**2-Aminoethylphosphonic acid**

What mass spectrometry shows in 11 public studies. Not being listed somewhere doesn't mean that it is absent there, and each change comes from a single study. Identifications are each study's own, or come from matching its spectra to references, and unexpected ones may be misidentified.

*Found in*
pancreas (Homo sapiens): 1 study
blood plasma (Homo sapiens): 1 study
urine (Homo sapiens): 1 study
HOG cells (Homo sapiens): 1 study
bone marrow (Mus musculus): 1 study
blood serum (Mus musculus with Anaerostipes sp.): 1 study
blood serum (Mus musculus with Citrobacter portucalensis): 1 study
hypothalamus neurons (Mus musculus): 1 study
heart (Mus musculus): 1 study
liver (Mus musculus): 1 study
spleen (Mus musculus): 1 study
urine (Mus musculus): 1 study
lung tumor-derived cell lines (Mus musculus): 1 study
coral (Pavona decussata): 1 study

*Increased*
simplified microbiota colonization vs germ-free [cecum content of 12-week-old mice]: quantified only in simplified microbiota (n=8)